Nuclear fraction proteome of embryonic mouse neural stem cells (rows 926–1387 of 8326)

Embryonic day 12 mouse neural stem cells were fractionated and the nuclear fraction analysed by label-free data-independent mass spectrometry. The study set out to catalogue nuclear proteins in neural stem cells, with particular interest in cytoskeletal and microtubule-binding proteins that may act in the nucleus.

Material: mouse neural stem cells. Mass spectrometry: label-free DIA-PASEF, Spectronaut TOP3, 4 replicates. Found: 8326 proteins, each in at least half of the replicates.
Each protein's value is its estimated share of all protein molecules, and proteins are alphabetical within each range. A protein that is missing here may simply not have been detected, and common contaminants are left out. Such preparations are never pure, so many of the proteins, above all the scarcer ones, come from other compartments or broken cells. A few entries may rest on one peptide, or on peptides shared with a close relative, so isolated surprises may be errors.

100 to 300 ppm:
  Aaas Aladin
  Abcf1 ATP-binding cassette sub-family F member 1
  Abcf3 ATP-binding cassette sub-family F member 3
  Acad9 Complex I assembly factor ACAD9, mitochondrial
  Actn1 Alpha-actinin-1
  Actr2 Actin-related protein 2
  Actr3 Actin-related protein 3
  Actr6 Actin-related protein 6
  Add3 Gamma-adducin
  Agps Alkyldihydroxyacetonephosphate synthase, peroxisomal
  Alkbh5 RNA demethylase ALKBH5
  Anapc2 Anaphase-promoting complex subunit 2
  Anapc4 Anaphase-promoting complex subunit 4
  Anp32b Acidic leucine-rich nuclear phosphoprotein 32 family member B
  Aqr RNA helicase aquarius
  Arf4 ADP-ribosylation factor 4
  Arf5 ADP-ribosylation factor 5
  Arfgap2 ADP-ribosylation factor GTPase-activating protein 2
  Arid2 AT-rich interactive domain-containing protein 2
  Arl6ip5 PRA1 family protein 3
  Asph Aspartyl/asparaginyl beta-hydroxylase
  Atm Serine-protein kinase ATM
  Atp5f1d ATP synthase F(1) complex subunit delta, mitochondrial
  Atp5mg ATP synthase F(0) complex subunit g, mitochondrial
  Atp5pb ATP synthase peripheral stalk subunit b, mitochondrial
  Atpaf2 ATP synthase mitochondrial F1 complex assembly factor 2
  Atxn10 Ataxin-10
  Bacc1 BPTF-associated chromatin complex component 1
  Baz2a Bromodomain adjacent to zinc finger domain protein 2A
  Bcap31 B-cell receptor-associated protein 31
  Bcl7c B-cell CLL/lymphoma 7 protein family member C
  Bmpr1a Bone morphogenetic protein receptor type-1A
  Brd7 Bromodomain-containing protein 7
  Brd8 Bromodomain-containing protein 8
  Brf2 Transcription factor IIIB 50 kDa subunit
  Bysl Bystin
  Bzw1 eIF5-mimic protein 2
  Ca14 Carbonic anhydrase 14
  Cacybp Calcyclin-binding protein
  Capn7 Calpain-7
  Capza1 F-actin-capping protein subunit alpha-1
  Capza2 F-actin-capping protein subunit alpha-2
  Carmil1 F-actin-uncapping protein LRRC16A
  Cbll1 E3 ubiquitin-protein ligase Hakai
  Ccdc124 Coiled-coil domain-containing protein 124
  Ccdc86 Coiled-coil domain-containing protein 86
  Cd2bp2 CD2 antigen cytoplasmic tail-binding protein 2
  Cdc16 Cell division cycle protein 16 homolog
  Cdc23 Cell division cycle protein 23 homolog
  Cdc27 Cell division cycle protein 27 homolog
  Cdc40 Pre-mRNA-processing factor 17
  Cdk11b Cyclin-dependent kinase 11B
  Cdk2 Cyclin-dependent kinase 2
  Cebpz CCAAT/enhancer-binding protein zeta
  Cemip2 Cell surface hyaluronidase
  Cep170 Centrosomal protein of 170 kDa
  Cggbp1 CGG triplet repeat-binding protein 1
  Champ1 Chromosome alignment-maintaining phosphoprotein 1
  Chd2 Chromodomain-helicase-DNA-binding protein 2
  Chd8 Chromodomain-helicase-DNA-binding protein 8
  Chd9 Chromodomain-helicase-DNA-binding protein 9
  Cip2a Protein CIP2A
  Cisd2 CDGSH iron-sulfur domain-containing protein 2
  Clasp1 CLIP-associating protein 1
  Cnot1 CCR4-NOT transcription complex subunit 1
  Colgalt1 Procollagen galactosyltransferase 1
  Commd2 COMM domain-containing protein 2
  Copa Coatomer subunit alpha
  Cops2 COP9 signalosome complex subunit 2
  Cops3 COP9 signalosome complex subunit 3
  Cops5 COP9 signalosome complex subunit 5
  Coro1a Coronin-1A
  Coro1b Coronin-1B
  Cox5a Cytochrome c oxidase subunit 5A, mitochondrial
  Crmp1 Dihydropyrimidinase-related protein 1
  Crocc Rootletin
  Csde1 Cold shock domain-containing protein E1
  Cse1l Exportin-2
  Csnk1d Casein kinase I isoform delta
  Csnk1e Casein kinase I isoform epsilon
  Cstf1 Cleavage stimulation factor subunit 1
  Cul1 Cullin-1
  Cul4b Cullin-4B
  Cwc22 Pre-mRNA-splicing factor CWC22 homolog
  D1Pas1 Putative ATP-dependent RNA helicase Pl10
  Daxx Death domain-associated protein 6
  Dcaf13 DDB1- and CUL4-associated factor 13
  Dcaf7 DDB1- and CUL4-associated factor 7
  Dctn1 Dynactin subunit 1
  Dctn2 Dynactin subunit 2
  Dctn3 Dynactin subunit 3
  Ddx19a ATP-dependent RNA helicase DDX19A
  Ddx27 Probable ATP-dependent RNA helicase DDX27
  Ddx41 Probable ATP-dependent RNA helicase DDX41
  Ddx49 Probable ATP-dependent RNA helicase DDX49
  Ddx51 ATP-dependent RNA helicase DDX51
  Decr1 2,4-dienoyl-CoA reductase [(3E)-enoyl-CoA-producing], mitochondrial
  Dhrs1 Dehydrogenase/reductase SDR family member 1
  Dhx30 ATP-dependent RNA helicase DHX30
  Dhx8 ATP-dependent RNA helicase DHX8
  Dis3 Exosome complex exonuclease RRP44
  Dlat Dihydrolipoyllysine-residue acetyltransferase component of pyruvate dehydrogenase complex, mitochondrial
  Dlgap5 Disks large-associated protein 5
  Dlst Dihydrolipoyllysine-residue succinyltransferase component of 2-oxoglutarate dehydrogenase complex, mitochondrial
  Dnaja2 DnaJ homolog subfamily A member 2
  Dock11 Dedicator of cytokinesis protein 11
  Dpysl3 Dihydropyrimidinase-related protein 3
  Drg1 Developmentally-regulated GTP-binding protein 1
  Echs1 Enoyl-CoA hydratase, mitochondrial
  Edc4 Enhancer of mRNA-decapping protein 4
  Eed Polycomb protein EED
  Eef1a2 Elongation factor 1-alpha 2
  Eif2s1 Eukaryotic translation initiation factor 2 subunit 1
  Eif3d Eukaryotic translation initiation factor 3 subunit D
  Eif3e Eukaryotic translation initiation factor 3 subunit E
  Eif3f Eukaryotic translation initiation factor 3 subunit F
  Eif3g Eukaryotic translation initiation factor 3 subunit G
  Eif3h Eukaryotic translation initiation factor 3 subunit H
  Eif3k Eukaryotic translation initiation factor 3 subunit K
  Eif5 Eukaryotic translation initiation factor 5
  Eif5b Eukaryotic translation initiation factor 5B
  Eif6 Eukaryotic translation initiation factor 6
  Elavl2 ELAV-like protein 2
  Elp1 Elongator complex protein 1
  Emc1 ER membrane protein complex subunit 1
  Emg1 Ribosomal RNA small subunit methyltransferase NEP1
  Eny2 Transcription and mRNA export factor ENY2
  Eomes Eomesodermin homolog
  Epb41l2 Band 4.1-like protein 2
  Epb41l3 Band 4.1-like protein 3
  Epha4 Ephrin type-A receptor 4
  Eps15l1 Epidermal growth factor receptor substrate 15-like 1
  Etf1 Eukaryotic peptide chain release factor subunit 1
  Etfa Electron transfer flavoprotein subunit alpha, mitochondrial
  Etv6 Transcription factor ETV6
  Exosc10 Exosome complex component 10
  Exosc6 Exosome complex component MTR3
  Exosc7 Exosome complex exonuclease RRP42
  Exosc8 Exosome complex component RRP43
  Exosc9 Exosome complex component RRP45
  Ezh2 Histone-lysine N-methyltransferase EZH2
  Fam162a Protein FAM162A
  Far1 Fatty acyl-CoA reductase 1
  Farsb Phenylalanine--tRNA ligase beta subunit
  Fkbp8 Peptidyl-prolyl cis-trans isomerase FKBP8
  Flnb Filamin-B
  Fnbp4 Formin-binding protein 4
  Foxg1 Forkhead box protein G1
  Foxn3 Forkhead box protein N3
  Frg1 Protein FRG1
  Gabpa GA-binding protein alpha chain
  Gas1 Growth arrest-specific protein 1
  Gcn1 Stalled ribosome sensor GCN1
  Gdi2 Rab GDP dissociation inhibitor beta
  Git1 ARF GTPase-activating protein GIT1
  Gmnn Geminin
  Gmps GMP synthase [glutamine-hydrolyzing]
  Gna11 Guanine nucleotide-binding protein subunit alpha-11
  Gnaq Guanine nucleotide-binding protein G(q) subunit alpha
  Gng2 Guanine nucleotide-binding protein G(I)/G(S)/G(O) subunit gamma-2
  Golga3 Golgin subfamily A member 3
  Gpd2 Glycerol-3-phosphate dehydrogenase, mitochondrial
  Gpkow G-patch domain and KOW motifs-containing protein
  Gsk3b Glycogen synthase kinase-3 beta
  Gtf2h2 General transcription factor IIH subunit 2
  Guf1 Translation factor Guf1, mitochondrial
  Hdlbp Vigilin
  Hirip3 HIRA-interacting protein 3
  Hmbox1 Homeobox-containing protein 1
  Hmg20a High mobility group protein 20A
  Hmox2 Heme oxygenase 2
  Hnrnph2 Heterogeneous nuclear ribonucleoprotein H2
  Hpf1 Histone PARylation factor 1
  Hsd17b10 3-hydroxyacyl-CoA dehydrogenase type-2
  Hspa4 Heat shock 70 kDa protein 4
  Hsph1 Heat shock protein 105 kDa
  Idh3a Isocitrate dehydrogenase [NAD] subunit alpha, mitochondrial
  Igf2bp3 Insulin-like growth factor 2 mRNA-binding protein 3
  Igf2r Cation-independent mannose-6-phosphate receptor
  Immt MICOS complex subunit Mic60
  Imp4 U3 small nucleolar ribonucleoprotein protein IMP4
  Incenp Inner centromere protein
  Ints2 Integrator complex subunit 2
  Ints5 Integrator complex subunit 5
  Ints7 Integrator complex subunit 7
  Ints9 Integrator complex subunit 9
  Ipo7 Importin-7
  Isyna1 Inositol-3-phosphate synthase 1
  Itga6 Integrin alpha-6
  Itgb1 Integrin beta-1
  Itgb1bp1 Integrin beta-1-binding protein 1
  Itprip Inositol 1,4,5-trisphosphate receptor-interacting protein
  Kat7 Histone acetyltransferase KAT7
  Kdm2a Lysine-specific demethylase 2A
  Kdm3b Lysine-specific demethylase 3B
  Kif22 Kinesin-like protein KIF22
  Kif5c Kinesin heavy chain isoform 5C
  Kin DNA/RNA-binding protein KIN17
  Kras GTPase KRas
  Krr1 KRR1 small subunit processome component homolog
  Lamtor1 Ragulator complex protein LAMTOR1
  Larp7 La-related protein 7
  Las1l Ribosomal biogenesis protein LAS1L
  Ldhb L-lactate dehydrogenase B chain
  Leo1 RNA polymerase-associated protein LEO1
  Letm1 Mitochondrial proton/calcium exchanger protein
  Lhx2 LIM/homeobox protein Lhx2
  Lima1 LIM domain and actin-binding protein 1
  Lman2 Vesicular integral-membrane protein VIP36
  Lrpprc Leucine-rich PPR motif-containing protein, mitochondrial
  Lrrc40 Leucine-rich repeat-containing protein 40
  Lrrc47 Leucine-rich repeat-containing protein 47
  LRWD1 Leucine-rich repeat and WD repeat-containing protein 1
  Lsm2 U6 snRNA-associated Sm-like protein LSm2
  Lsm3 U6 snRNA-associated Sm-like protein LSm3
  Lsm8 U6 snRNA-associated Sm-like protein LSm8
  Luc7l2 Putative RNA-binding protein Luc7-like 2
  Macf1 Microtubule-actin cross-linking factor 1, isoforms 1/2/3/4
  Mad1l1 Mitotic spindle assembly checkpoint protein MAD1
  Magi1 Membrane-associated guanylate kinase, WW and PDZ domain-containing protein 1
  Magoh Protein mago nashi homolog
  Manf Mesencephalic astrocyte-derived neurotrophic factor
  Map4 Microtubule-associated protein 4
  Map7d1 MAP7 domain-containing protein 1
  Mapk1 Mitogen-activated protein kinase 1
  Mcam Cell surface glycoprotein MUC18
  Mdh1 Malate dehydrogenase, cytoplasmic
  Meaf6 Chromatin modification-related protein MEAF6
  Mecp2 Methyl-CpG-binding protein 2
  Med1 Mediator of RNA polymerase II transcription subunit 1
  Med17 Mediator of RNA polymerase II transcription subunit 17
  Med20 Mediator of RNA polymerase II transcription subunit 20
  Med23 Mediator of RNA polymerase II transcription subunit 23
  Med24 Mediator of RNA polymerase II transcription subunit 24
  Mepce 7SK snRNA methylphosphate capping enzyme
  Mesd LRP chaperone MESD
  Mif Macrophage migration inhibitory factor
  Mphosph10 U3 small nucleolar ribonucleoprotein protein MPP10
  Msantd2 Myb/SANT-like DNA-binding domain-containing protein 2
  Msh2 DNA mismatch repair protein Msh2
  Msi2 RNA-binding protein Musashi homolog 2
  Mybl1 Myb-related protein A
  Naa40 N-alpha-acetyltransferase 40
  Nacc1 Nucleus accumbens-associated protein 1
  Nasp Nuclear autoantigenic sperm protein
  Nat10 RNA cytidine acetyltransferase
  Nbn Nibrin
  Ncaph Condensin complex subunit 2
  Ncbp3 Nuclear cap-binding protein subunit 3
  Nckap1 Nck-associated protein 1
  Ndc1 Nucleoporin NDC1
  Ndufa10 NADH dehydrogenase [ubiquinone] 1 alpha subcomplex subunit 10, mitochondrial
  Ndufa8 NADH dehydrogenase [ubiquinone] 1 alpha subcomplex subunit 8
  Ndufb10 NADH dehydrogenase [ubiquinone] 1 beta subcomplex subunit 10
  Ndufb11 NADH dehydrogenase [ubiquinone] 1 beta subcomplex subunit 11, mitochondrial
  Ndufb3 NADH dehydrogenase [ubiquinone] 1 beta subcomplex subunit 3
  Ndufs2 NADH dehydrogenase [ubiquinone] iron-sulfur protein 2, mitochondrial
  Ndufs7 NADH dehydrogenase [ubiquinone] iron-sulfur protein 7, mitochondrial
  Ndufv1 NADH dehydrogenase [ubiquinone] flavoprotein 1, mitochondrial
  Nedd4 E3 ubiquitin-protein ligase NEDD4
  Nfrkb Nuclear factor related to kappa-B-binding protein
  Noc4l Nucleolar complex protein 4 homolog
  Nol4l Nucleolar protein 4-like
  Nol6 Nucleolar protein 6
  Nol9 Polynucleotide 5'-hydroxyl-kinase NOL9
  Npm3 Nucleoplasmin-3
  Nsdhl Sterol-4-alpha-carboxylate 3-dehydrogenase, decarboxylating
  Nsf Vesicle-fusing ATPase
  Nsmce3 Non-structural maintenance of chromosomes element 3 homolog
  Nsun2 RNA cytosine C(5)-methyltransferase NSUN2
  Nucb1 Nucleobindin-1
  Nudc Nuclear migration protein nudC
  Nup188 Nucleoporin NUP188
  Nup43 Nucleoporin Nup43
  Nup58 Nucleoporin p58/p45
  Ogdh 2-oxoglutarate dehydrogenase complex component E1
  Oxct1 Succinyl-CoA:3-ketoacid coenzyme A transferase 1, mitochondrial
  Paxbp1 PAX3- and PAX7-binding protein 1
  Pbrm1 Protein polybromo-1
  Pcid2 PCI domain-containing protein 2
  Pcnp PEST proteolytic signal-containing nuclear protein
  Pcyox1l Prenylcysteine oxidase 1-like
  Pdhb Pyruvate dehydrogenase E1 component subunit beta, mitochondrial
  Pdk3 [Pyruvate dehydrogenase (acetyl-transferring)] kinase isozyme 3, mitochondrial
  Pfn1 Profilin-1
  Pgam1 Phosphoglycerate mutase 1
  Phf10 PHD finger protein 10
  Phf14 PHD finger protein 14
  Phgdh D-3-phosphoglycerate dehydrogenase
  Pias4 E3 SUMO-protein ligase PIAS4
  Picalm Phosphatidylinositol-binding clathrin assembly protein
  Pitrm1 Presequence protease, mitochondrial
  Plekha7 Pleckstrin homology domain-containing family A member 7
  Plgrkt Plasminogen receptor (KT)
  Plp2 Proteolipid protein 2
  Plrg1 Pleiotropic regulator 1
  Pnkp Bifunctional polynucleotide phosphatase/kinase
  Pold1 DNA polymerase delta catalytic subunit
  Pole DNA polymerase epsilon catalytic subunit A
  Pole3 DNA polymerase epsilon subunit 3
  Polr1c DNA-directed RNA polymerases I and III subunit RPAC1
  Polr2d DNA-directed RNA polymerase II subunit RPB4
  Polr2f DNA-directed RNA polymerases I, II, and III subunit RPABC2
  Polr2h DNA-directed RNA polymerases I, II, and III subunit RPABC3
  Pou3f3 POU domain, class 3, transcription factor 3
  Ppid Peptidyl-prolyl cis-trans isomerase D
  Ppie Peptidyl-prolyl cis-trans isomerase E
  Ppil4 Peptidyl-prolyl cis-trans isomerase-like 4
  Ppp1r10 Serine/threonine-protein phosphatase 1 regulatory subunit 10
  Ppp1r12a Protein phosphatase 1 regulatory subunit 12A
  Prrc2c Protein PRRC2C
  Psap Prosaposin
  Psma1 Proteasome subunit alpha type-1
  Psma6 Proteasome subunit alpha type-6
  Psma7 Proteasome subunit alpha type-7
  Psmd3 26S proteasome non-ATPase regulatory subunit 3
  Psmd7 26S proteasome non-ATPase regulatory subunit 7
  Psph Phosphoserine phosphatase
  Ptbp3 Polypyrimidine tract-binding protein 3
  Ptges3 Prostaglandin E synthase 3
  Ptn Pleiotrophin
  Ptprf Receptor-type tyrosine-protein phosphatase F
  Pwp1 Periodic tryptophan protein 1 homolog
  Pwp2 Periodic tryptophan protein 2 homolog
  Pwwp3a PWWP domain-containing DNA repair factor 3A
  Q80WR5 UPF0688 protein C1orf174 homolog
  Rab1a Ras-related protein Rab-1A
  Rab5c Ras-related protein Rab-5C
  Rai14 Ankycorbin
  Rala Ras-related protein Ral-A
  Ranbp1 Ran-specific GTPase-activating protein
  Rap1b Ras-related protein Rap-1b
  Rars1 Arginine--tRNA ligase, cytoplasmic
  Rbm15b Putative RNA-binding protein 15B
  Rbm26 RNA-binding protein 26
  Rbm27 RNA-binding protein 27
  Rbm3 RNA-binding protein 3
  Rbx1 E3 ubiquitin-protein ligase RBX1
  Rcl1 RNA 3'-terminal phosphate cyclase-like protein
  Rcn2 Reticulocalbin-2
  Rcor1 REST corepressor 1
  Rfc1 Replication factor C subunit 1
  Rnf20 E3 ubiquitin-protein ligase BRE1A
  Rnf40 E3 ubiquitin-protein ligase BRE1B
  Rpl32 Large ribosomal subunit protein eL32
  Rpl35 Large ribosomal subunit protein uL29
  Rpl8 Large ribosomal subunit protein uL2
  Rplp2 Large ribosomal subunit protein P2
  Rpp30 Ribonuclease P protein subunit p30
  Rps24 Small ribosomal subunit protein eS24
  Rrbp1 Ribosome-binding protein 1
  Rrs1 Ribosome biogenesis regulatory protein homolog
  Rtn3 Reticulon-3
  Sall2 Sal-like protein 2
  Scaf1 Splicing factor, arginine/serine-rich 19
  Scfd1 Sec1 family domain-containing protein 1
  Scrib Protein scribble homolog
  Sec13 Protein SEC13 homolog
  Sec22b Vesicle-trafficking protein SEC22b
  Sec63 Translocation protein SEC63 homolog
  Seh1l Nucleoporin SEH1
  Senp3 Sentrin-specific protease 3
  Setd1a Histone-lysine N-methyltransferase SETD1A
  Sfrp1 Secreted frizzled-related protein 1
  Sfswap Splicing factor, suppressor of white-apricot homolog
  Sfxn1 Sideroflexin-1
  Sgf29 SAGA-associated factor 29
  Sgpl1 Sphingosine-1-phosphate lyase 1
  Sh3pxd2b SH3 and PX domain-containing protein 2B
  Skic8 Superkiller complex protein 8
  Slc16a1 Monocarboxylate transporter 1
  Slc9a8 Sodium/hydrogen exchanger 8
  Smarcad1 SWI/SNF-related matrix-associated actin-dependent regulator of chromatin subfamily A containing DEAD/H box 1
  Smim15 Small integral membrane protein 15
  Snrpc U1 small nuclear ribonucleoprotein C
  Snrpd3 Small nuclear ribonucleoprotein Sm D3
  Sorbs2 Sorbin and SH3 domain-containing protein 2
  Sp1 Transcription factor Sp1
  Sp3 Transcription factor Sp3
  Spcs1 Signal peptidase complex subunit 1
  Spcs2 Signal peptidase complex subunit 2
  Spin1 Spindlin-1
  Spout1 28S rRNA (uridine-N(3))-methyltransferase
  Srp14 Signal recognition particle 14 kDa protein
  Srp54 Signal recognition particle subunit SRP54
  Srpra Signal recognition particle receptor subunit alpha
  Ssbp1 Single-stranded DNA-binding protein, mitochondrial
  Ssr1 Translocon-associated protein subunit alpha
  Ssr3 Translocon-associated protein subunit gamma
  Ssr4 Translocon-associated protein subunit delta
  St13 Hsc70-interacting protein
  Stip1 Stress-induced-phosphoprotein 1
  Stx12 Syntaxin-12
  Sucla2 Succinate--CoA ligase [ADP-forming] subunit beta, mitochondrial
  Suds3 Sin3 histone deacetylase corepressor complex component SDS3
  Sufu Suppressor of fused homolog
  Sun2 SUN domain-containing protein 2
  Supv3l1 ATP-dependent RNA helicase SUPV3L1, mitochondrial
  Surf4 Surfeit locus protein 4
  Tada3 Transcriptional adapter 3
  Tcea1 Transcription elongation factor A protein 1
  Terf2ip Telomeric repeat-binding factor 2-interacting protein 1
  Tex10 Testis-expressed protein 10
  Tfam Transcription factor A, mitochondrial
  Tfip11 Tuftelin-interacting protein 11
  Tfrc Transferrin receptor protein 1
  Tia1 Cytotoxic granule associated RNA binding protein TIA1
  Timm50 Mitochondrial import inner membrane translocase subunit TIM50
  Tkt Transketolase
  Tmco1 Calcium load-activated calcium channel
  Tmem167a Protein kish-A
  Tmem258 Dolichyl-diphosphooligosaccharide--protein glycosyltransferase subunit TMEM258
  Tmx3 Protein disulfide-isomerase TMX3
  Tnfaip8l1 Tumor necrosis factor alpha-induced protein 8-like protein 1
  Tnpo1 Transportin-1
  Tomm70 Mitochondrial import receptor subunit TOM70
  Tor1aip1 Torsin-1A-interacting protein 1
  Tox4 TOX high mobility group box family member 4
  Tpi1 Triosephosphate isomerase
  Tpm4 Tropomyosin alpha-4 chain
  Trap1 Heat shock protein 75 kDa, mitochondrial
  Trim24 Transcription intermediary factor 1-alpha
  Tsg101 Tumor susceptibility gene 101 protein
  Txlna Alpha-taxilin
  Txndc5 Thioredoxin domain-containing protein 5
  Ube2d3 Ubiquitin-conjugating enzyme E2 D3
  Uggt1 UDP-glucose:glycoprotein glucosyltransferase 1
  Uhrf2 E3 ubiquitin-protein ligase UHRF2
  Uqcr10 Cytochrome b-c1 complex subunit 9
  Uqcrb Cytochrome b-c1 complex subunit 7
  Uqcrq Cytochrome b-c1 complex subunit 8
  Usp48 Ubiquitin carboxyl-terminal hydrolase 48
  Usp5 Ubiquitin carboxyl-terminal hydrolase 5
  Utp14a U3 small nucleolar RNA-associated protein 14 homolog A
  Utp15 U3 small nucleolar RNA-associated protein 15 homolog
  Utp20 Small subunit processome component 20 homolog
  Utp4 U3 small nucleolar RNA-associated protein 4 homolog
  Vangl2 Vang-like protein 2
  Vat1 Synaptic vesicle membrane protein VAT-1 homolog
  Vdac1 Non-selective voltage-gated ion channel VDAC1
  Vma21 Vacuolar ATPase assembly integral membrane protein Vma21
  Vps35 Vacuolar protein sorting-associated protein 35
  Vrk3 Serine/threonine-protein kinase VRK3
  Wapl Wings apart-like protein homolog
  Wdr1 WD repeat-containing protein 1
  Wdr3 WD repeat-containing protein 3
  Wdr46 WD repeat-containing protein 46
  Wdr48 WD repeat-containing protein 48
  Ybx3 Y-box-binding protein 3
  Yeats4 YEATS domain-containing protein 4
  Zc3h15 Zinc finger CCCH domain-containing protein 15
  Zc3hav1 Zinc finger CCCH-type antiviral protein 1
  Zcchc8 Zinc finger CCHC domain-containing protein 8
  Zeb1 Zinc finger E-box-binding homeobox 1
  Zfp36l1 mRNA decay activator protein ZFP36L1
  Zmym3 Zinc finger MYM-type protein 3
  Znf148 Zinc finger protein 148
  Znf22 Zinc finger protein 22
  Znf24 Zinc finger protein 24
  Znf512 Zinc finger protein 512
  Znf521 Zinc finger protein 521
  Znf687 Zinc finger protein 687